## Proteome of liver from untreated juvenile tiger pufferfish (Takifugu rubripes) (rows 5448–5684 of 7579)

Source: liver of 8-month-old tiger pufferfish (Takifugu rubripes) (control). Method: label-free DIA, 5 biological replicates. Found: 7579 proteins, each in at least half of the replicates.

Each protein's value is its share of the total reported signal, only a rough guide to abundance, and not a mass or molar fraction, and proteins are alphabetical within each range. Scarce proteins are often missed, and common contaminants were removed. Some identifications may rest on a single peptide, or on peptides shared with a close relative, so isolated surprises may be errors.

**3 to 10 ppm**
gene or accession	protein
A0A3B5JXQ4	Musculoskeletal embryonic nuclear protein 1
A0A3B5JY17	Protocadherin 1 gamma 32
A0A3B5K3L6	Shroom family member 1
A0A3B5KB32	Ig-like domain-containing protein
A0A3B5KBL3	Ubiquitin-like domain-containing protein
A0A3B5KEC3	ethanolamine kinase
A0A3B5KG38	WD repeat domain-containing protein 83
A0A3B5KHY4	Galactose-1-phosphate uridylyltransferase
A0A3B5KIQ7	GLI pathogenesis-related 2, like
A0A3B5KM84	Sodium-coupled neutral amino acid transporter 7
A0A674MAQ2	Vimentin like
A0A674MAV4	Protein kinase domain-containing protein
A0A674MBN6	Niban apoptosis regulator 2b
A0A674MC02	leucine--tRNA ligase
A0A674MCK8	Nucleolar protein with MIF4G domain 1
A0A674MF19	SGF29 C-terminal domain-containing protein
A0A674MFP3	Interferon regulatory factor 9
A0A674MHH9	VPS8 subunit of CORVET complex
A0A674ML18	RCR-type E3 ubiquitin transferase
A0A674MNC5	Focadhesin
A0A674MQ32	ADAM metallopeptidase domain 9
A0A674MX43	Family with sequence similarity 98 member A
A0A674N217	Ig-like domain-containing protein
A0A674N268	NADPH oxidase activator 1
A0A674N3U0	RAB24, member RAS oncogene family
A0A674N8J4	[histone H3]-trimethyl-L-lysine(9) demethylase
A0A674NBE9	RAB interacting factor
A0A674NC51	RAN guanine nucleotide release factor
A0A674NDY0	Serine hydrolase like
A0A674NG50	NACHT domain-containing protein
A0A674NJ58	NTF2-related export protein
A0A674NWZ4	threonine--tRNA ligase
A0A674PAD5	Mitogen-activated protein kinase kinase kinase kinase
abcb6	ATP-binding cassette sub-family B member 6
ABCC12	ATP binding cassette subfamily C member 12
abcc3	ABC-type glutathione-S-conjugate transporter
AFG2A	vesicle-fusing ATPase
anapc7	Anaphase promoting complex subunit 7
angptl4	Angiopoietin-related protein 4
ANK1	Ankyrin 1
arhgap10	Rho GTPase activating protein 10
arhgef16	Rho guanine nucleotide exchange factor 16
ASAP1	ArfGAP with SH3 domain, ankyrin repeat and PH domain 1
atg6	Beclin-1
ATM	non-specific serine/threonine protein kinase
ATP2C1	Calcium-transporting ATPase
bag3	BCL2 associated athanogene 3
BRCC3	BRCA1/BRCA2-containing complex subunit 3
C11orf98	Chromosome 11 open reading frame 98
cacna2d2	Calcium voltage-gated channel auxiliary subunit alpha2delta 2
CAPN2	Calpain-2 catalytic subunit-like
ccnh	Cyclin-H
cd2bp2	CD2 (cytoplasmic tail) binding protein 2
CLN5	Bis(monoacylglycero)phosphate synthase CLN5
CPZ	Carboxypeptidase Z
cwc25	CWC25 spliceosome associated protein homolog
ddx55	ATP-dependent RNA helicase
desi1	palmitoyl-protein hydrolase
DHX9	RNA helicase
dimt1	rRNA adenine N(6)-methyltransferase
dlg1	Disks large homolog 1
dnlz	DNL-type zinc finger
DOCK10	Dedicator of cytokinesis 10
dph2	2-(3-amino-3-carboxypropyl)histidine synthase subunit 2
dtwd1	tRNA-uridine aminocarboxypropyltransferase 1
elp4	Elongator complex protein 4
EP400	E1A binding protein p400
fam20a	FAM20A golgi associated secretory pathway pseudokinase
fam83c	Family with sequence similarity 83 member C
fastkd2	FAST kinase domains 2
fdx2	Ferredoxin-2, mitochondrial
fgfr1op2	FGFR1 oncogene partner 2
fgMMP-2	72 kDa type IV collagenase
Fkbp14b	peptidylprolyl isomerase
fkbpl	FKBP prolyl isomerase like
GANC	Neutral alpha-glucosidase C
gba2	Non-lysosomal glucosylceramidase
GET1	Guided entry of tail-anchored proteins factor 1
glt8d1	Glycosyltransferase 8 domain-containing protein 1
golga1	Golgin A1
gpm6b	Glycoprotein M6B
gtf2h1	General transcription factor IIH subunit 1
H2SKD3	Chemokine interleukin-8-like domain-containing protein
H2SPV0	PRKR interacting protein 1
H2T9S4	CUB domain containing protein 1a
H2TD64	phosphoinositide 5-phosphatase
H2TIZ3	Mannose 6-phosphate receptor
H2UCW4	TSC complex subunit 1b
HEATR5B	HEAT repeat containing 5B
HMBOX1	HNF1 homeobox B
hs2st1	Heparan sulfate 2-O-sulfotransferase 1
ica1l	Islet cell autoantigen 1 like
ipo11	Importin 11
irak4	Interleukin-1 receptor-associated kinase 4
itpka	Kinase
LGALS8	Galectin
lin9	Lin-9 DREAM MuvB core complex component
LOC101061332	polynucleotide adenylyltransferase
LOC101062393	Retinol dehydrogenase
LOC101062429	NAD-capped RNA hydrolase NUDT12
LOC101062652	GATA-type domain-containing protein
LOC101062763	Laminin subunit beta-1
LOC101063174	Lysine-specific demethylase 2A-like
LOC101063412	Cytochrome c oxidase assembly factor 5
LOC101064111	Epithelial splicing regulatory protein 2
LOC101064272	Major facilitator superfamily domain-containing protein 8-like
LOC101064398	Myeloid-associated differentiation marker homolog
LOC101064907	Deoxyribonuclease
LOC101064921	Ectonucleotide pyrophosphatase/phosphodiesterase family member 3-like
LOC101065023	Ras-related protein Rab-11B-like
LOC101065456	ELM2 and SANT domain-containing protein 1-like
LOC101065481	Nicotinate phosphoribosyltransferase
LOC101065647	Glycine N-acyltransferase-like protein
LOC101066329	Collagen, type XVII, alpha 1b
LOC101066813	Syntaxin-3
LOC101066857	Lysosomal dipeptide transporter MFSD1
LOC101067409	Autophagy-related protein 9
LOC101067565	MAP7 domain-containing protein 2
LOC101068202	Plasmalemma vesicle-associated protein-like
LOC101068426	threonine--tRNA ligase
LOC101068455	Nuclear envelope integral membrane protein 1-like
LOC101069419	Elongation of very long chain fatty acids protein 6
LOC101069747	Collagen alpha-1(XVIII) chain-like
LOC101069818	Pyridoxal kinase
LOC101069925	KN motif and ankyrin repeat domain-containing protein 4-like
LOC101070299	START domain-containing protein 10-like
LOC101070870	Geranylgeranyl pyrophosphate synthase-like
LOC101070984	Serine incorporator 1-like
LOC101071373	Fibroblast growth factor
LOC101071700	Prolyl 4-hydroxylase subunit alpha-1
LOC101072875	Tyrosine-protein kinase
LOC101072944	Protein tweety homolog
LOC101073687	Secretory carrier-associated membrane protein
LOC101074539	Transmembrane protein 106B
LOC101074809	Signal-induced proliferation-associated 1-like protein 1
LOC101074868	Mothers against decapentaplegic homolog
LOC101075087	Phosphatidylinositol 4-phosphate 5-kinase type-1 alpha-like
LOC101075146	Ras association domain-containing protein 6-like
LOC101075215	LIM domain-containing protein
LOC101076002	Beta-1,4-galactosyltransferase
LOC101076322	Iron-sulfur cluster assembly 1 homolog, mitochondrial
LOC101076487	RING-type E3 ubiquitin transferase
LOC101076610	Ras-related protein Rab-3
LOC101076906	Nipped-B protein
LOC101078308	Phosphatidylinositol 4-kinase beta
LOC101078369	Glycoprotein endo-alpha-1,2-mannosidase
LOC101079128	6-phosphofructo-2-kinase/fructose-2,6-bisphosphatase 2
LOC101079603	Tyrosine-protein kinase receptor
LOC101079949	DCN1-like protein
LOC105416701	Si:ch211-197h24.6
LOC105416724	C-Jun-amino-terminal kinase-interacting protein 4-like
LOC105416992	Si:ch211-140b10.6
LOC115248359	Cytoskeleton associated protein 5
LPIN2	phosphatidate phosphatase
MADD	MAP kinase-activating death domain protein
manba	Beta-mannosidase
mapda	C-terminal Src kinase
mboat7	Lysophospholipid acyltransferase 7
mknk2	MAP kinase-interacting serine/threonine-protein kinase 2
MOCS2	Molybdopterin synthase catalytic subunit
mrpl28	Large ribosomal subunit protein bL28m
mrpl39	Mitochondrial ribosomal protein L39
mrpl42	Large ribosomal subunit protein mL42
mtfr1	Mitochondrial fission regulator
MTRF1L	Mitochondrial translational release factor 1 like
MYO9B	Unconventional myosin-IXb-like
MYOF	Myoferlin-like
ncam3	Neural cell adhesion molecule 3
nckap1l	NCK associated protein 1 like
NDOR1	NADPH-dependent diflavin oxidoreductase 1
nectin1	Nectin cell adhesion molecule 1
nenf	Neudesin neurotrophic factor
NHERF2	Na(+)/H(+) exchange regulatory cofactor NHE-RF
nsun5	NOP2/Sun RNA methyltransferase 5
nudt14	Nudix hydrolase 14
p22phox	Cytochrome b-245 light chain
pdcd4	Programmed cell death protein 4
PEMT	Phosphatidylethanolamine N-methyltransferase
plbd2	Phospholipase B-like
PLXNB1	Plexin-B1-like
PLXND1	Plexin D1
Pnpob	pyridoxal 5'-phosphate synthase
poglut3	Protein O-glucosyltransferase 3
pold4	DNA polymerase delta 4, accessory subunit
polr1b	DNA-directed RNA polymerase subunit beta
ppp1r11	E3 ubiquitin-protein ligase PPP1R11
ppp1r12c	Protein phosphatase 1, regulatory subunit 12C
PTBP3	Polypyrimidine tract binding protein 3
PTPRE	protein-tyrosine-phosphatase
pus7l	Pseudouridine synthase 7 like
RALGAPA2	Ral GTPase activating protein catalytic alpha subunit 2
RAPGEF2	Rap guanine nucleotide exchange factor 2
rbmx2	RNA binding motif protein X-linked 2
rexo4	RNA exonuclease 4
rfc4	Replication factor C subunit 4
rfesd	Rieske Fe-S domain containing
rnf141	RING finger protein 141
SBF2	SET binding factor 2
SCAP	Sterol regulatory element-binding protein cleavage-activating protein
serpine2	Serpin family E member 2
SGIP1	SH3GL interacting endocytic adaptor 1
sgk2	Serum/glucocorticoid regulated kinase 2
SIK3	non-specific serine/threonine protein kinase
sirt3	NAD-dependent protein deacetylase
sp1	Sp1 transcription factor
spata2l	Spermatogenesis associated 2 like
spata5l1	Spermatogenesis associated 5 like 1
sptlc2	Serine palmitoyltransferase long chain base subunit 2
STARD13	StAR-related lipid transfer protein 13
stoml1	Stomatin (EPB72)-like 1
STX1A	Syntaxin-1A
suds3	SDS3 homolog, SIN3A corepressor complex component
TAOK1	non-specific serine/threonine protein kinase
TAOK2	non-specific serine/threonine protein kinase
TBC1D10A	TBC1 domain family member 10A
TBC1D4	TBC1 domain family member 4
tep1	Telomerase associated protein 1
thap11	THAP domain-containing protein 11
tjap1	Tight junction associated protein 1
tmem243	Transmembrane protein 243
TMOD1	Tropomodulin 1
traf6	TNF receptor-associated factor
TRMT5	tRNA (guanine(37)-N1)-methyltransferase
ttc17	Tetratricopeptide repeat domain 17
txndc11	Thioredoxin domain containing 11
ubl7	Ubiquitin like 7
uck1	Uridine-cytidine kinase
ulk3	Serine/threonine-protein kinase ULK3
usp48	Ubiquitin carboxyl-terminal hydrolase 48
vmo1	Vitelline membrane outer layer 1 homolog
vps54	VPS54 subunit of GARP complex
vps72	Vacuolar protein sorting-associated protein 72 homolog
wdr24	GATOR2 complex protein WDR24
wwc3	WWC family member 3
XPO5	Exportin 5
zbtb20	Zinc finger and BTB domain containing 20
zfpl1	Zinc finger protein-like 1